H1-0 (H1.0 linker histone), Canis lupus [A0A5F4D9L8]

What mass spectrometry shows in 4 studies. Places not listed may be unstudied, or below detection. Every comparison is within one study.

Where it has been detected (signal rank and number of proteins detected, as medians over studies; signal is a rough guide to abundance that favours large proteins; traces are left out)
cerebrospinal fluid: #360 of 1000 (1 study)
MDCK cells (Canis lupus familiaris with Influenza A virus): #650 of 1300 (1 study)
SI-6 cells (Canis lupus familiaris with Influenza A virus): #730 of 1300 (1 study)
endothelial colony-forming cells: #3400 of 7200 (1 study)

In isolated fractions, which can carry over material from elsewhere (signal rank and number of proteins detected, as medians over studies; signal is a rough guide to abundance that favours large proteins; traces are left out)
dog uterine stromal cells, extracellular vesicles: #170 of 2200 (1 study)
cerebrospinal fluid, SEC fraction 4: #300 of 1100 (1 study)
cerebrospinal fluid, extracellular vesicles: #340 of 1300 (1 study)

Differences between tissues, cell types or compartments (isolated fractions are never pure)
pooled cerebrospinal fluid from dogs; SEC fraction 3 vs SEC fraction 5: 4-fold higher (n=3)